PA1819 Arginine/agmatine antiporter, Pseudomonas aeruginosa [Q9I2S6]

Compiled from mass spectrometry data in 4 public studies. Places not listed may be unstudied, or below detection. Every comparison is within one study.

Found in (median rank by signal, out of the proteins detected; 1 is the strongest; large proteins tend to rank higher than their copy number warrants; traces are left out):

cultured cells (Pseudomonas aeruginosa with Pseudomonas phage WCHPA-P1) [no. 1700 of 3400 (1 study)]
cultured cells [no. 1800 of 4000 (2 studies, 1500 to 2200)]

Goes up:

carbenicillin (4 h) vs untreated 4 h control — Pseudomonas aeruginosa clinical isolate LESB58 grown in cation-adjusted Mueller-Hinton broth — 2.3x (n=4)